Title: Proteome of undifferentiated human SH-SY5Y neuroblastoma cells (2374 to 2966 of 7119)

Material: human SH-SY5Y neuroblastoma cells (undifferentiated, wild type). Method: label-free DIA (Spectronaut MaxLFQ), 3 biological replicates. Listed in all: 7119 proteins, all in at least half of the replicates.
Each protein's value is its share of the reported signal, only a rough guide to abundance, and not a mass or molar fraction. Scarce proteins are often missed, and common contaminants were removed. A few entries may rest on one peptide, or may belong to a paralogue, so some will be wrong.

• ECE1: 38 ppm
• LSM1: 38 ppm
• CLUH: 38 ppm
• MAP7D1: 38 ppm
• YRDC: 38 ppm
• SF3B4: 38 ppm
• ZC3H18: 38 ppm
• SAP130: 38 ppm
• VPS36: 38 ppm
• NCAPD2: 38 ppm
• RTN1: 38 ppm
• CAMK4: 38 ppm
• RAB31: 38 ppm
• ETHE1: 38 ppm
• CSNK1A1: 38 ppm
• NUP54: 38 ppm
• ARL2: 38 ppm
• SMARCD1: 38 ppm
• RFC2: 38 ppm
• CBFB: 38 ppm
• RAB5B: 38 ppm
• FAM162A: 38 ppm
• NUBP2: 38 ppm
• POLR2H: 38 ppm
• SLC25A22: 38 ppm
• NDUFV3: 38 ppm
• PNKP: 38 ppm
• JMJD6: 37 ppm
• LANCL2: 37 ppm
• LARP6: 37 ppm
• IDI1: 37 ppm
• RET: 37 ppm
• FLYWCH2: 37 ppm
• TOR1AIP2: 37 ppm
• STRBP: 37 ppm
• SF3B5: 37 ppm
• PLEKHA6: 37 ppm
• MOV10: 37 ppm
• GSTZ1: 37 ppm
• GPD1L: 37 ppm
• DACH1: 37 ppm
• TMCO1: 37 ppm
• UBA5: 37 ppm
• POLA1: 37 ppm
• GNAI3: 37 ppm
• LCLAT1: 37 ppm
• STMN2: 37 ppm
• MAK16: 37 ppm
• TLE3: 37 ppm
• CDK9: 37 ppm
• KBTBD11: 37 ppm
• PLRG1: 37 ppm
• AP1S1: 37 ppm
• FBXW11: 37 ppm, found in 2 of 3
• CENPV: 37 ppm
• FKBP5: 37 ppm
• LIG1: 37 ppm
• ARB2A: 37 ppm
• PCYT1A: 36 ppm
• CTR9: 36 ppm
• MRPL18: 36 ppm
• RBBP9: 36 ppm
• LRRC57: 36 ppm
• LZTFL1: 36 ppm
• SLX9: 36 ppm
• ATP2B1: 36 ppm
• FAM98A: 36 ppm
• TMEM258: 36 ppm
• ATG3: 36 ppm
• EPN1: 36 ppm
• NDUFC2: 36 ppm
• ILVBL: 36 ppm
• CYB5R1: 36 ppm
• NEMF: 36 ppm
• MBD3: 36 ppm
• GTF3C1: 36 ppm
• TUBGCP2: 36 ppm
• WASH3P/WASH2P: 36 ppm
• CISD1: 36 ppm
• LSAMP: 36 ppm
• CRABP2: 36 ppm
• TNKS1BP1: 36 ppm
• PRKAR2B: 36 ppm
• RBM27: 36 ppm
• APPL1: 36 ppm
• ASDURF: 36 ppm
• C8orf33: 36 ppm
• UFL1: 36 ppm
• CD99: 36 ppm
• ACADSB: 36 ppm
• SSR3: 36 ppm
• CERS2: 36 ppm
• LCMT1: 36 ppm
• CPSF2: 36 ppm
• WASHC2C: 36 ppm
• SLC7A1: 36 ppm
• QSER1: 36 ppm
• NOP10: 36 ppm
• NFU1: 36 ppm
• MSTO1: 36 ppm
• NDUFB9: 36 ppm
• P3H3: 36 ppm
• TIMM8B: 36 ppm
• FECH: 36 ppm
• LTV1: 36 ppm
• VPS26B: 36 ppm
• CNOT10: 35 ppm
• CBL: 35 ppm
• MZT2B: 35 ppm
• CXADR: 35 ppm
• MRPL46: 35 ppm
• TFCP2: 35 ppm
• PAAF1: 35 ppm
• TXNDC9: 35 ppm
• TBC1D5: 35 ppm
• SUGP2: 35 ppm
• TSFM: 35 ppm
• NOC4L: 35 ppm
• RAB35: 35 ppm
• PCF11: 35 ppm
• AP3S1: 35 ppm
• HNRNPLL: 35 ppm
• PDLIM4: 35 ppm
• CUX1: 35 ppm
• ARID1B: 35 ppm
• AKT1S1: 35 ppm
• HSPA13: 35 ppm
• CIAO1: 35 ppm
• C1orf122: 35 ppm
• EXOC2: 35 ppm
• CYB561: 35 ppm
• VCAN: 35 ppm
• SEPTIN10: 35 ppm
• GCLC: 35 ppm
• ITFG1: 35 ppm
• NDC80: 35 ppm
• IAH1: 35 ppm
• VPS41: 35 ppm
• SNAP29: 35 ppm
• PROX1: 35 ppm
• PPM1F: 35 ppm
• PPIE: 35 ppm
• MRPS5: 34 ppm
• PRUNE1: 34 ppm
• RBM34: 34 ppm
• ABI1: 34 ppm
• GLRX: 34 ppm
• ARID2: 34 ppm
• USP7: 34 ppm
• GLCCI1: 34 ppm
• ILK: 34 ppm
• RHOT2: 34 ppm
• DLG1: 34 ppm
• CHGA: 34 ppm
• MEX3A: 34 ppm
• PCYT2: 34 ppm
• SUN1: 34 ppm
• SAAL1: 34 ppm
• CEP41: 34 ppm
• TMX4: 34 ppm
• EFL1: 34 ppm
• TSNAX: 34 ppm
• GNAQ: 34 ppm
• FNTA: 34 ppm
• MAP1A: 34 ppm
• DNTTIP2: 34 ppm
• KATNA1: 34 ppm
• GPALPP1: 34 ppm
• CCDC9: 34 ppm
• CNOT2: 34 ppm
• FAM120C: 34 ppm
• IMP4: 34 ppm
• BCAS2: 34 ppm
• LSM14B: 34 ppm
• MYL6B: 34 ppm
• CETN2: 34 ppm
• GLUL: 34 ppm
• TFIP11: 33 ppm
• EXOSC7: 33 ppm
• ARMC1: 33 ppm
• THOC5: 33 ppm
• WTAP: 33 ppm
• RRBP1: 33 ppm
• MLEC: 33 ppm
• RMDN1: 33 ppm
• SKIC2: 33 ppm
• PRRC2A: 33 ppm
• TTC1: 33 ppm
• NXN: 33 ppm
• SCAF8: 33 ppm
• SEPTIN8: 33 ppm
• ARL2BP: 33 ppm
• SH3GLB2: 33 ppm
• NUDT2: 33 ppm
• RPE: 33 ppm
• FDFT1: 33 ppm
• FAM3C: 33 ppm
• RPRD2: 33 ppm
• CSRP1: 33 ppm
• NUP43: 33 ppm
• PEX14: 33 ppm
• POLDIP3: 33 ppm
• CNBP: 33 ppm
• VRK1: 33 ppm
• ANAPC7: 33 ppm
• EXOSC4: 33 ppm
• NEFL: 33 ppm
• EIF4EBP2: 33 ppm
• CD276: 33 ppm
• RNASEH2B: 33 ppm
• KIAA0319L: 33 ppm
• MBNL1: 33 ppm
• CD47: 33 ppm
• PAF1: 33 ppm
• GSTT2/GSTT2B: 33 ppm
• VPS45: 33 ppm
• SEC24B: 33 ppm
• PPP1R12A: 33 ppm
• TP53RK: 33 ppm
• NUBP1: 33 ppm
• ZMYM2: 33 ppm
• IKBKB: 33 ppm
• SNX9: 33 ppm
• MTX1: 33 ppm
• TBCE: 32 ppm
• BMS1: 32 ppm
• SORCS1: 32 ppm
• ABLIM1: 32 ppm
• VEZF1: 32 ppm
• DCAF13: 32 ppm
• UBE2E2: 32 ppm
• RBBP6: 32 ppm
• PLBD2: 32 ppm
• RABIF: 32 ppm
• CPPED1: 32 ppm
• PTK2: 32 ppm
• KIAA2013: 32 ppm
• CUL2: 32 ppm
• FRG1: 32 ppm
• FN3KRP: 32 ppm
• STAU2: 32 ppm
• NDUFA7: 32 ppm
• HECTD1: 32 ppm
• RCL1: 32 ppm
• RBMS3: 32 ppm
• C1orf167: 32 ppm
• RPS6KA3: 32 ppm
• PTGR2: 32 ppm
• TM9SF2: 32 ppm
• MRPS18B: 32 ppm
• EIF4G3: 32 ppm
• PPIP5K2: 32 ppm
• PNPO: 32 ppm
• USP24: 32 ppm
• CHUK: 32 ppm
• EMG1: 32 ppm
• ALG5: 32 ppm
• BRK1: 32 ppm
• MMS19: 32 ppm
• ATL2: 32 ppm
• UPF3B: 32 ppm
• TUBAL3: 32 ppm
• EMC3: 32 ppm
• ASAP2: 32 ppm
• RAMAC: 32 ppm
• MEA1: 32 ppm
• ACOT9: 32 ppm
• ATP5MK: 32 ppm
• SEC13: 32 ppm
• CHMP2A: 31 ppm
• IDH3B: 31 ppm
• MRPL1: 31 ppm
• EIF2B2: 31 ppm
• VMA22: 31 ppm
• CBR3: 31 ppm, found in 2 of 3
• RP2: 31 ppm
• NDUFS4: 31 ppm
• SEPHS1: 31 ppm
• CLEC16A: 31 ppm
• STXBP3: 31 ppm
• SUGP1: 31 ppm
• ERLIN1: 31 ppm
• FAH: 31 ppm
• SPAG7: 31 ppm
• AFDN: 31 ppm
• MRPL15: 31 ppm
• EPS15: 31 ppm
• TCF4: 31 ppm
• NUDT16: 31 ppm
• GUSB: 31 ppm
• SKIC3: 31 ppm
• ESF1: 31 ppm
• TECR: 31 ppm
• MRGBP: 31 ppm
• CHD8: 31 ppm
• UTP3: 31 ppm
• MRPL22: 31 ppm
• ABHD11: 31 ppm
• TOM1L1: 31 ppm
• EI24: 31 ppm
• PACSIN2: 31 ppm
• POFUT1: 31 ppm
• RFC3: 31 ppm
• TMTC3: 31 ppm
• ANK2: 31 ppm
• STX10: 31 ppm
• CAB39: 31 ppm
• COASY: 31 ppm
• CHCHD2: 31 ppm
• MRPL53: 31 ppm
• STX8: 31 ppm
• MCMBP: 31 ppm
• TSSC4: 31 ppm
• NDST1: 31 ppm, found in 2 of 3
• HMGN2: 31 ppm
• BUD13: 31 ppm
• TXNL4A: 31 ppm
• CIAO2B: 31 ppm
• SPTLC1: 31 ppm
• EXOSC8: 31 ppm
• ATG4B: 30 ppm
• ZC3H15: 30 ppm
• DIAPH1: 30 ppm
• TRRAP: 30 ppm
• RPAP1: 30 ppm
• FAM114A2: 30 ppm
• IMP3: 30 ppm
• PPP1R9B: 30 ppm
• THUMPD3: 30 ppm
• ZC3HC1: 30 ppm
• PPWD1: 30 ppm
• CPVL: 30 ppm
• SLBP: 30 ppm
• NCOA5: 30 ppm
• LAMC1: 30 ppm
• DHTKD1: 30 ppm
• EPM2AIP1: 30 ppm
• UCK1: 30 ppm
• NTMT1: 30 ppm
• VPS29: 30 ppm
• RIN1: 30 ppm
• ALDH16A1: 30 ppm
• CHMP3: 30 ppm
• UTP15: 30 ppm
• FOXK2: 30 ppm
• HMOX2: 30 ppm
• PCBP3: 30 ppm
• QRICH1: 30 ppm
• ASAP1: 30 ppm
• UQCC2: 30 ppm
• PPP4R2: 30 ppm
• ARMT1: 30 ppm
• ANKRD17: 30 ppm
• RNF214: 30 ppm
• NSDHL: 30 ppm
• SEC24A: 30 ppm
• MRPS33: 30 ppm
• GKAP1: 30 ppm
• USP47: 30 ppm
• EXTL3: 29 ppm, found in 2 of 3
• GTF2B: 29 ppm
• DUSP23: 29 ppm
• MRPL28: 29 ppm
• DCXR: 29 ppm
• LIMK1: 29 ppm
• DIS3L2: 29 ppm
• TUBB8: 29 ppm
• AAMP: 29 ppm
• UBASH3B: 29 ppm
• COA3: 29 ppm
• MRPS30: 29 ppm
• TBCC: 29 ppm
• PPP1R2: 29 ppm
• SUPV3L1: 29 ppm
• PHF23: 29 ppm
• CTSL: 29 ppm
• EMC4: 29 ppm
• AARS2: 29 ppm
• ITPK1: 29 ppm
• HARS2: 29 ppm
• NDUFAF2: 29 ppm
• WASHC4: 29 ppm
• BCKDHA: 29 ppm
• NT5DC1: 29 ppm
• DOP1B: 29 ppm
• WIPI2: 29 ppm
• IVD: 29 ppm
• DCK: 29 ppm
• EBP: 29 ppm
• ACACA: 29 ppm
• WASHC5: 29 ppm
• RIPK1: 29 ppm
• NFYC: 29 ppm
• PTPN12: 29 ppm
• PTRH2: 29 ppm
• ABHD12: 29 ppm
• ADRM1: 29 ppm
• BCAM: 29 ppm, found in 2 of 3
• PEX19: 29 ppm
• MRPL49: 29 ppm
• UNK: 29 ppm
• COG3: 29 ppm
• ZNF768: 29 ppm
• ANKRD28: 29 ppm
• PURA: 29 ppm
• WASF1: 29 ppm
• PTGES2: 29 ppm
• TRMT5: 29 ppm
• POP1: 29 ppm
• ACO1: 29 ppm
• CYLD: 29 ppm
• GOSR2: 29 ppm
• SH3GLB1: 29 ppm
• APOOL: 29 ppm
• OSGEPL1: 29 ppm
• KLHL13: 29 ppm
• AAGAB: 29 ppm
• THOC6: 29 ppm
• MLLT11: 29 ppm
• CDK5RAP3: 29 ppm
• FBXL18: 29 ppm
• GNG5: 29 ppm
• FBXL8: 29 ppm, found in 2 of 3
• BDH1: 28 ppm
• CDS2: 28 ppm
• KIF1B: 28 ppm
• TRIM24: 28 ppm
• MRM1: 28 ppm
• UBE2L6: 28 ppm
• DDR2: 28 ppm
• ZNF629: 28 ppm
• GLYR1: 28 ppm
• NDUFS5: 28 ppm
• C1orf198: 28 ppm
• CEPT1: 28 ppm
• AK5: 28 ppm
• ARPIN: 28 ppm
• PDLIM3: 28 ppm
• TAGLN: 28 ppm
• FHOD1: 28 ppm
• GLA: 28 ppm
• NDUFA11: 28 ppm
• ALDH4A1: 28 ppm
• KPNA1: 28 ppm
• PRMT3: 28 ppm
• MON2: 28 ppm
• DDX24: 28 ppm
• VPS28: 28 ppm
• NFYB: 28 ppm
• PAM: 28 ppm
• GUK1: 28 ppm
• CTTNBP2NL: 28 ppm
• SETD1A: 28 ppm
• DUSP3: 28 ppm
• PURB: 28 ppm
• FMR1: 28 ppm
• CEP44: 28 ppm
• RRP15: 28 ppm
• SNRNP27: 28 ppm
• ARPC1B: 28 ppm
• ATF7IP: 28 ppm
• TCP11L1: 28 ppm
• ELAVL2: 28 ppm
• MIX23: 28 ppm
• LRBA: 28 ppm
• TRIM11: 28 ppm
• LARS2: 28 ppm
• MAPRE3: 28 ppm
• SPR: 28 ppm
• DNAJC11: 28 ppm
• STRN: 28 ppm
• XPC: 28 ppm
• HSD17B11: 28 ppm
• AAK1: 28 ppm
• DNAJB6: 28 ppm
• WRNIP1: 28 ppm
• ZC2HC1A: 28 ppm
• ME1: 28 ppm
• GPN1: 28 ppm
• DERPC: 28 ppm
• PIK3C3: 28 ppm
• PRORP: 28 ppm
• BCKDK: 28 ppm
• ECHDC1: 28 ppm
• GREP1: 28 ppm
• RUFY3: 28 ppm
• SRR: 28 ppm
• TPMT: 27 ppm
• JAGN1: 27 ppm
• MPHOSPH10: 27 ppm
• MRPL14: 27 ppm
• PRKAG1: 27 ppm
• SV2A: 27 ppm
• C5orf22: 27 ppm
• OXA1L: 27 ppm
• IRF2BP2: 27 ppm
• TMEM11: 27 ppm
• ANKHD1: 27 ppm
• TAGLN3: 27 ppm
• GDAP1L1: 27 ppm
• DCTD: 27 ppm
• GTF2A1: 27 ppm
• ACY1: 27 ppm
• POGLUT2: 27 ppm
• HSDL1: 27 ppm
• PTPN13: 27 ppm
• NFKB1: 27 ppm
• TRIM46: 27 ppm
• GADD45GIP1: 27 ppm
• ORC2: 27 ppm
• ATG2B: 27 ppm
• SNF8: 27 ppm
• ZCCHC8: 27 ppm
• RPAP3: 27 ppm
• SYNGR2: 27 ppm
• ARL6IP4: 27 ppm
• HIP1R: 27 ppm
• INTS1: 27 ppm
• NOL9: 27 ppm
• RAB3GAP1: 27 ppm
• ARF6: 27 ppm
• GPC6: 27 ppm
• LYRM7: 27 ppm
• WRAP73: 27 ppm
• GSE1: 27 ppm
• AS3MT: 27 ppm
• PDLIM7: 27 ppm
• KNTC1: 27 ppm
• ERBIN: 27 ppm
• GOLT1B: 27 ppm
• CASK: 27 ppm
• MLH1: 27 ppm
• NRGN: 27 ppm
• MSI1: 27 ppm
• EMC2: 27 ppm
• MPHOSPH8: 27 ppm
• ERI1: 27 ppm
• BRD3: 27 ppm
• MAVS: 27 ppm
• HAX1: 27 ppm
• UBE2H: 27 ppm
• MEX3B: 27 ppm
• VAMP7: 27 ppm
• MAP4K4: 26 ppm
• RER1: 26 ppm
• MAGOH: 26 ppm
• SMAD1: 26 ppm
• RRP1: 26 ppm
• OGFR: 26 ppm
• HMG20A: 26 ppm
• NOSIP: 26 ppm
• NDUFAF4: 26 ppm
• TMX2: 26 ppm
• EPHB4: 26 ppm
• TMEM263: 26 ppm
• TSEN34: 26 ppm
• DDX20: 26 ppm
• HGSNAT: 26 ppm
• COTL1: 26 ppm
• UBE4A: 26 ppm
• RAB23: 26 ppm
• EPDR1: 26 ppm
• SCAF1: 26 ppm
• ORC3: 26 ppm
• MEAF6: 26 ppm
• ERVK3-1: 26 ppm
• C18orf32: 26 ppm
• SSBP3: 26 ppm
• WDR5: 26 ppm
• PRPF38A: 26 ppm
• RILPL1: 26 ppm
• LRCH4: 26 ppm
• KDSR: 26 ppm
• MTOR: 26 ppm
• UBE2R2: 26 ppm
• IGSF8: 26 ppm
• NAP1L5: 26 ppm
• RAB39A: 26 ppm
• SAMD1: 26 ppm
• RNASEH2C: 26 ppm
• EEFSEC: 26 ppm
• PIP4K2B: 26 ppm
• LSG1: 26 ppm
• HSPA4L: 26 ppm
• LRRC42: 26 ppm
• CCDC12: 26 ppm
• TM9SF3: 26 ppm
• ATXN2: 26 ppm
• NUP188: 26 ppm
• RAP1A: 26 ppm
• ALKBH5: 26 ppm
• TBC1D13: 26 ppm
• NT5C2: 26 ppm